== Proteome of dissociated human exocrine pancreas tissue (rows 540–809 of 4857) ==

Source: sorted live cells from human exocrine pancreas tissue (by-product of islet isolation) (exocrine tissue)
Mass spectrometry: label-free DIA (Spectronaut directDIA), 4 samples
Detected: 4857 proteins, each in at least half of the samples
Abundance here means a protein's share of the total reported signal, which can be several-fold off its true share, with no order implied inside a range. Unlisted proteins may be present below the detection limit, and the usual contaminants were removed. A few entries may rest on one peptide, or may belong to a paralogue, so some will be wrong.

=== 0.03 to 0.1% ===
ARF4 ADP-ribosylation factor 4 [P18085]
AZGP1 Zinc-alpha-2-glycoprotein [P25311]
BCAT1 Branched-chain-amino-acid aminotransferase, cytosolic [P54687]
CTRL Chymotrypsin-like protease CTRL-1 [P40313]
CTSE Cathepsin E [P14091]
DCTN2 Dynactin subunit 2 [Q13561]
DLAT Dihydrolipoyllysine-residue acetyltransferase component of pyruvate dehydrogenase complex, mitochondrial [P10515]
ECI1 Enoyl-CoA delta isomerase 1, mitochondrial [P42126]
EIF3G Eukaryotic translation initiation factor 3 subunit G [O75821]
EIF3J Eukaryotic translation initiation factor 3 subunit J [O75822]
EIF4A3 Eukaryotic initiation factor 4A-III [P38919]
FGL1 Fibrinogen-like protein 1 [Q08830]
GAR1 H/ACA ribonucleoprotein complex subunit 1 [Q9NY12]
GDAP1 Ganglioside-induced differentiation-associated protein 1 [Q8TB36]
GLS Glutaminase kidney isoform, mitochondrial [O94925]
HNRNPC Heterogeneous nuclear ribonucleoproteins C1/C2 [P07910]
HNRNPL Heterogeneous nuclear ribonucleoprotein L [P14866]
HSPH1 Heat shock protein 105 kDa [Q92598]
IARS2 Isoleucine--tRNA ligase, mitochondrial [Q9NSE4]
LANCL1 Glutathione S-transferase LANCL1 [O43813]
MATR3 Matrin-3 [P43243]
MDH1 Malate dehydrogenase, cytoplasmic [P40925]
MRTFB Myocardin-related transcription factor B [Q9ULH7]
MYO1C Unconventional myosin-Ic [O00159]
NDUFS2 NADH dehydrogenase [ubiquinone] iron-sulfur protein 2, mitochondrial [O75306]
NDUFS3 NADH dehydrogenase [ubiquinone] iron-sulfur protein 3, mitochondrial [O75489]
PHB1 Prohibitin 1 [P35232]
PSMA5 Proteasome subunit alpha type-5 [P28066]
PSME2 Proteasome activator complex subunit 2 [Q9UL46]
QARS1 Glutamine--tRNA ligase [P47897]
RAD23B UV excision repair protein RAD23 homolog B [P54727]
SCFD1 Sec1 family domain-containing protein 1 [Q8WVM8]
SEC24C Protein transport protein Sec24C [P53992]
SLC25A5 ADP/ATP translocase 2 [P05141]
SPR Sepiapterin reductase [P35270]
SQOR Sulfide:quinone oxidoreductase, mitochondrial [Q9Y6N5]
SSR4 Translocon-associated protein subunit delta [P51571]
STOML2 Stomatin-like protein 2, mitochondrial [Q9UJZ1]
SUCLG1 Succinate--CoA ligase [ADP/GDP-forming] subunit alpha, mitochondrial [P53597]
TMEM214 Transmembrane protein 214 [Q6NUQ4]
TPD52 Tumor protein D52 [P55327]
TUBB4B Tubulin beta-4B chain [P68371]
UBE2D3 Ubiquitin-conjugating enzyme E2 D3 [P61077]
USP14 Ubiquitin carboxyl-terminal hydrolase 14 [P54578]

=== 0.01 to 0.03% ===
ABCE1 ATP-binding cassette sub-family E member 1 [P61221]
ABHD10 Palmitoyl-protein thioesterase ABHD10, mitochondrial [Q9NUJ1]
ACAA1 3-ketoacyl-CoA thiolase, peroxisomal [P09110]
ACADS Short-chain specific acyl-CoA dehydrogenase, mitochondrial [P16219]
ACBD3 Golgi resident protein GCP60 [Q9H3P7]
ACIN1 Apoptotic chromatin condensation inducer in the nucleus [Q9UKV3]
ACP1 Low molecular weight phosphotyrosine protein phosphatase [P24666]
ACTN2 Alpha-actinin-2 [P35609]
ACTR2 Actin-related protein 2 [P61160]
ADH5 Alcohol dehydrogenase class-3 [P11766]
AIMP1 Aminoacyl tRNA synthase complex-interacting multifunctional protein 1 [Q12904]
ALDOC Fructose-bisphosphate aldolase C [P09972]
ALG5 Dolichyl-phosphate beta-glucosyltransferase [Q9Y673]
ANXA3 Annexin A3 [P12429]
ANXA7 Annexin A7 [P20073]
AOX1 Aldehyde oxidase [Q06278]
AP1B1 AP-1 complex subunit beta-1 [Q10567]
APMAP Adipocyte plasma membrane-associated protein [Q9HDC9]
APRT Adenine phosphoribosyltransferase [P07741]
ARPC4 Actin-related protein 2/3 complex subunit 4 [P59998]
ASAH1 Acid ceramidase [Q13510]
ASNS Asparagine synthetase [glutamine-hydrolyzing] [P08243]
ATP5MG ATP synthase F(0) complex subunit g, mitochondrial [O75964]
ATP5PB ATP synthase peripheral stalk subunit b, mitochondrial [P24539]
ATP5PD ATP synthase peripheral stalk subunit d, mitochondrial [O75947]
ATP5PF ATP synthase peripheral stalk subunit F6, mitochondrial [P18859]
BACC1 BPTF-associated chromatin complex component 1 [Q8IXM2]
BHLHA15 Class A basic helix-loop-helix protein 15 [Q7RTS1]
C11orf54 Ester hydrolase C11orf54 [Q9H0W9]
CA2 Carbonic anhydrase 2 [P00918]
CAPN1 Calpain-1 catalytic subunit [P07384]
CAPZA1 F-actin-capping protein subunit alpha-1 [P52907]
CBR4 3-oxoacyl-[acyl-carrier-protein] reductase [Q8N4T8]
CCAR2 Cell cycle and apoptosis regulator protein 2 [Q8N163]
CCT2 T-complex protein 1 subunit beta [P78371]
CDC37 Hsp90 co-chaperone Cdc37 [Q16543]
CDC42 Cell division control protein 42 homolog [P60953]
CDH1 Cadherin-1 [P12830]
CDK5RAP3 CDK5 regulatory subunit-associated protein 3 [Q96JB5]
CELA3B Chymotrypsin-like elastase family member 3B [P08861]
CHDH Choline dehydrogenase, mitochondrial [Q8NE62]
CHID1 Chitinase domain-containing protein 1 [Q9BWS9]
CIRBP Cold-inducible RNA-binding protein [Q14011]
CLIC1 Chloride intracellular channel protein 1 [O00299]
CLTB Clathrin light chain B [P09497]
CLU Clusterin [P10909]
CNP 2',3'-cyclic-nucleotide 3'-phosphodiesterase [P09543]
COX6B1 Cytochrome c oxidase subunit 6B1 [P14854]
CRAT Carnitine O-acetyltransferase [P43155]
CSE1L Exportin-2 [P55060]
CSTB Cystatin-B [P04080]
CTNNB1 Catenin beta-1 [P35222]
CYB5R3 NADH-cytochrome b5 reductase 3 [P00387]
DBI Acyl-CoA-binding protein [P07108]
DDB1 DNA damage-binding protein 1 [Q16531]
DDX46 Probable ATP-dependent RNA helicase DDX46 [Q7L014]
DEK Protein DEK [P35659]
DHX15 ATP-dependent RNA helicase DHX15 [O43143]
DLST Dihydrolipoyllysine-residue succinyltransferase component of 2-oxoglutarate dehydrogenase complex, mitochondrial [P36957]
DNPH1 5-hydroxymethyl-dUMP N-hydrolase [O43598]
DPEP1 Dipeptidase 1 [P16444]
DPP7 Dipeptidyl peptidase 2 [Q9UHL4]
DYNC1LI2 Cytoplasmic dynein 1 light intermediate chain 2 [O43237]
EDF1 Endothelial differentiation-related factor 1 [O60869]
EIF3A Eukaryotic translation initiation factor 3 subunit A [Q14152]
EIF3B Eukaryotic translation initiation factor 3 subunit B [P55884]
EIF3D Eukaryotic translation initiation factor 3 subunit D [O15371]
EIF3I Eukaryotic translation initiation factor 3 subunit I [Q13347]
EIF4A2 Eukaryotic initiation factor 4A-II [Q14240]
EIF5 Eukaryotic translation initiation factor 5 [P55010]
EIF5B Eukaryotic translation initiation factor 5B [O60841]
EIF6 Eukaryotic translation initiation factor 6 [P56537]
EMD Emerin [P50402]
ERLEC1 Endoplasmic reticulum lectin 1 [Q96DZ1]
ERLIN2 Erlin-2 [O94905]
FAM3C Protein FAM3C [Q92520]
FDXR NADPH:adrenodoxin oxidoreductase, mitochondrial [P22570]
FIS1 Mitochondrial fission 1 protein [Q9Y3D6]
FKBP4 Peptidyl-prolyl cis-trans isomerase FKBP4 [Q02790]
GARS1 Glycine--tRNA ligase [P41250]
GCN1 Stalled ribosome sensor GCN1 [Q92616]
GDF10 Growth/differentiation factor 10 [P55107]
GLOD4 Glyoxalase domain-containing protein 4 [Q9HC38]
GMPPB Mannose-1-phosphate guanylyltransferase catalytic subunit beta [Q9Y5P6]
GNB1 Guanine nucleotide-binding protein G(I)/G(S)/G(T) subunit beta-1 [P62873]
GNG12 Guanine nucleotide-binding protein G(I)/G(S)/G(O) subunit gamma-12 [Q9UBI6]
GORASP2 Golgi reassembly-stacking protein 2 [Q9H8Y8]
GPI Glucose-6-phosphate isomerase [P06744]
GRHPR Glyoxylate reductase/hydroxypyruvate reductase [Q9UBQ7]
GSTT1 Glutathione S-transferase theta-1 [P30711]
H2BC26 Histone H2B type 3-B [Q8N257]
HAGH Hydroxyacylglutathione hydrolase, mitochondrial [Q16775]
HARS1 Histidine--tRNA ligase, cytoplasmic [P12081]
HIBCH 3-hydroxyisobutyryl-CoA hydrolase, mitochondrial [Q6NVY1]
HINT1 Adenosine 5'-monophosphoramidase HINT1 [P49773]
HINT2 Adenosine 5'-monophosphoramidase HINT2 [Q9BX68]
HNRNPA0 Heterogeneous nuclear ribonucleoprotein A0 [Q13151]
IDH3A Isocitrate dehydrogenase [NAD] subunit alpha, mitochondrial [P50213]
ILF3 Interleukin enhancer-binding factor 3 [Q12906]
IMPDH2 Inosine-5'-monophosphate dehydrogenase 2 [P12268]
IPO5 Importin-5 [O00410]
IVD Isovaleryl-CoA dehydrogenase, mitochondrial [P26440]
KRT19 Keratin, type I cytoskeletal 19 [P08727]
LARP1 La-related protein 1 [Q6PKG0]
LARS1 Leucine--tRNA ligase, cytoplasmic [Q9P2J5]
LGALS1 Galectin-1 [P09382]
LGALS2 Galectin-2 [P05162]
LGALS3 Galectin-3 [P17931]
LIMA1 LIM domain and actin-binding protein 1 [Q9UHB6]
LMNB1 Lamin-B1 [P20700]
LONP1 Lon protease homolog, mitochondrial [P36776]
LRRC47 Leucine-rich repeat-containing protein 47 [Q8N1G4]
LSM3 U6 snRNA-associated Sm-like protein LSm3 [P62310]
LTA4H Leukotriene A-4 hydrolase [P09960]
LYZ Lysozyme C [P61626]
MANF Mesencephalic astrocyte-derived neurotrophic factor [P55145]
MAP4 Microtubule-associated protein 4 [P27816]
MAPK1 Mitogen-activated protein kinase 1 [P28482]
MARS1 Methionine--tRNA ligase, cytoplasmic [P56192]
MCCC1 Methylcrotonoyl-CoA carboxylase subunit alpha, mitochondrial [Q96RQ3]
MCFD2 Multiple coagulation factor deficiency protein 2 [Q8NI22]
MGST1 Microsomal glutathione S-transferase 1 [P10620]
MOCS2 Molybdopterin synthase sulfur carrier subunit [O96033]
NADK2 NAD kinase 2, mitochondrial [Q4G0N4]
NAMPT Nicotinamide phosphoribosyltransferase [P43490]
NAXE NAD(P)H-hydrate epimerase [Q8NCW5]
NDRG2 Protein NDRG2 [Q9UN36]
NDUFA8 NADH dehydrogenase [ubiquinone] 1 alpha subcomplex subunit 8 [P51970]
NDUFA9 NADH dehydrogenase [ubiquinone] 1 alpha subcomplex subunit 9, mitochondrial [Q16795]
NDUFB10 NADH dehydrogenase [ubiquinone] 1 beta subcomplex subunit 10 [O96000]
NDUFB11 NADH dehydrogenase [ubiquinone] 1 beta subcomplex subunit 11, mitochondrial [Q9NX14]
NDUFB9 NADH dehydrogenase [ubiquinone] 1 beta subcomplex subunit 9 [Q9Y6M9]
NDUFS7 NADH dehydrogenase [ubiquinone] iron-sulfur protein 7, mitochondrial [O75251]
NDUFV2 NADH dehydrogenase [ubiquinone] flavoprotein 2, mitochondrial [P19404]
NHERF1 Na(+)/H(+) exchange regulatory cofactor NHE-RF1 [O14745]
NME1 Nucleoside diphosphate kinase A [P15531]
NNT NAD(P) transhydrogenase, mitochondrial [Q13423]
NUMA1 Nuclear mitotic apparatus protein 1 [Q14980]
PABPN1 Polyadenylate-binding protein 2 [Q86U42]
PBLD Phenazine biosynthesis-like domain-containing protein [P30039]
PDIA5 Protein disulfide-isomerase A5 [Q14554]
PFN2 Profilin-2 [P35080]
PGC Gastricsin [P20142]
PGLS 6-phosphogluconolactonase [O95336]
PHB2 Prohibitin-2 [Q99623]
PLPBP Pyridoxal phosphate homeostasis protein [O94903]
PPIF Peptidyl-prolyl cis-trans isomerase F, mitochondrial [P30405]
PPT1 Palmitoyl-protein thioesterase 1 [P50897]
PREB Guanine nucleotide-exchange factor SEC12 [Q9HCU5]
PRMT1 Protein arginine N-methyltransferase 1 [Q99873]
PSMA1 Proteasome subunit alpha type-1 [P25786]
PSMA4 Proteasome subunit alpha type-4 [P25789]
PSMA7 Proteasome subunit alpha type-7 [O14818]
PSMB1 Proteasome subunit beta type-1 [P20618]
PSMB7 Proteasome subunit beta type-7 [Q99436]
PSMC2 26S proteasome regulatory subunit 7 [P35998]
PSMD2 26S proteasome non-ATPase regulatory subunit 2 [Q13200]
RAB18 Ras-related protein Rab-18 [Q9NP72]
RAB2A Ras-related protein Rab-2A [P61019]
RAB3D Ras-related protein Rab-3D [O95716]
RAB7A Ras-related protein Rab-7a [P51149]
RAD50 DNA repair protein RAD50 [Q92878]
RAP1A Ras-related protein Rap-1A [P62834]
RBM39 RNA-binding protein 39 [Q14498]
RBMX RNA-binding motif protein, X chromosome [P38159]
RCN1 Reticulocalbin-1 [Q15293]
RHOA Transforming protein RhoA [P61586]
RPL30 Large ribosomal subunit protein eL30 [P62888]
RPL34 Large ribosomal subunit protein eL34 [P49207]
RPL36A Large ribosomal subunit protein eL42 [P83881]
RPS15 Small ribosomal subunit protein uS19 [P62841]
RPS16 Small ribosomal subunit protein uS9 [P62249]
RPS21 Small ribosomal subunit protein eS21 [P63220]
RTCB RNA-splicing ligase RtcB homolog [Q9Y3I0]
RTN4 Reticulon-4 [Q9NQC3]
RUVBL1 RuvB-like 1 [Q9Y265]
S100A13 Protein S100-A13 [Q99584]
SARDH Sarcosine dehydrogenase, mitochondrial [Q9UL12]
SARNP SAP domain-containing ribonucleoprotein [P82979]
SCARB2 Lysosome membrane protein 2 [Q14108]
SCLY Selenocysteine lyase [Q96I15]
SCP2 Sterol carrier protein 2 [P22307]
SEC13 Protein SEC13 homolog [P55735]
SERPINA3 Alpha-1-antichymotrypsin [P01011]
SERPINB1 Leukocyte elastase inhibitor [P30740]
SFPQ Splicing factor, proline- and glutamine-rich [P23246]
SH3BGRL Adapter SH3BGRL [O75368]
SLC25A1 Tricarboxylate transport protein, mitochondrial [P53007]
SLC25A22 Mitochondrial glutamate carrier 1 [Q9H936]
SLC25A24 Mitochondrial adenyl nucleotide antiporter SLC25A24 [Q6NUK1]
SNRNP70 U1 small nuclear ribonucleoprotein 70 kDa [P08621]
SOD1 Superoxide dismutase [Cu-Zn] [P00441]
SORD Sorbitol dehydrogenase [Q00796]
SRI Sorcin [P30626]
SRP9 Signal recognition particle 9 kDa protein [P49458]
SRPRA Signal recognition particle receptor subunit alpha [P08240]
SRSF7 Serine/arginine-rich splicing factor 7 [Q16629]
SSB Lupus La protein [P05455]
SSBP1 Single-stranded DNA-binding protein, mitochondrial [Q04837]
SUCLA2 Succinate--CoA ligase [ADP-forming] subunit beta, mitochondrial [Q9P2R7]
SYNCRIP Heterogeneous nuclear ribonucleoprotein Q [O60506]
SYPL1 Synaptophysin-like protein 1 [Q16563]
TARDBP TAR DNA-binding protein 43 [Q13148]
TFG Protein TFG [Q92734]
TLN2 Talin-2 [Q9Y4G6]
TM9SF2 Transmembrane 9 superfamily member 2 [Q99805]
TMCO1 Calcium load-activated calcium channel [Q9UM00]
TMED4 Transmembrane emp24 domain-containing protein 4 [Q7Z7H5]
TMEM192 Transmembrane protein 192 [Q8IY95]
TMEM51 Transmembrane protein 51 [Q9NW97]
TRAP1 Heat shock protein 75 kDa, mitochondrial [Q12931]
TRIOBP TRIO and F-actin-binding protein [Q9H2D6]
TSN Translin [Q15631]
TST Thiosulfate sulfurtransferase [Q16762]
TXNL1 Thioredoxin-like protein 1 [O43396]
U2AF2 Splicing factor U2AF 65 kDa subunit [P26368]
UBE2L3 Ubiquitin-conjugating enzyme E2 L3 [P68036]
UBE2N Ubiquitin-conjugating enzyme E2 N [P61088]
UGP2 UTP--glucose-1-phosphate uridylyltransferase [Q16851]
VAMP8 Vesicle-associated membrane protein 8 [Q9BV40]
VAPA Vesicle-associated membrane protein-associated protein A [Q9P0L0]
VPS35 Vacuolar protein sorting-associated protein 35 [Q96QK1]
WARS1 Tryptophan--tRNA ligase, cytoplasmic [P23381]
WDR1 WD repeat-containing protein 1 [O75083]
ZNHIT6 Box C/D snoRNA protein 1 [Q9NWK9]
ZNRD2 Protein ZNRD2 [O60232]